**icn Protein S100, Danio rerio**

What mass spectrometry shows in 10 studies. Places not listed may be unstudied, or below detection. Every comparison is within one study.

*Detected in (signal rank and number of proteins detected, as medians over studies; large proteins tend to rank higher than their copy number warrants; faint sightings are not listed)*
- eye  #36 of 2700 (1 study)
- larval trunk  #70 of 5700 (1 study)
- atrium  #110 of 5300 (1 study)
- PAC2 cells  #140 of 6400 (1 study)
- endothelial cells  #140 of 2000 (1 study)
- ventricle  #240 of 5000 (1 study)
- liver  #290 of 5200 (1 study)
- heart  #150 of 1200 (1 study)
- gastrointestinal tract  #240 of 1700 (1 study)
- sperm  #1300 of 4700 (1 study)

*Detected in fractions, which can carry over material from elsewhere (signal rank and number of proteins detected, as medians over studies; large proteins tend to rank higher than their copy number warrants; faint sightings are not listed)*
- skeletal muscle, mitochondria  #300 of 1100 (1 study)

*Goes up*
- day 14 (stationary phase) vs day 8 (exponential phase), in zebrafish PAC2 embryonic cell line cultured cells: 1.9× (n=4)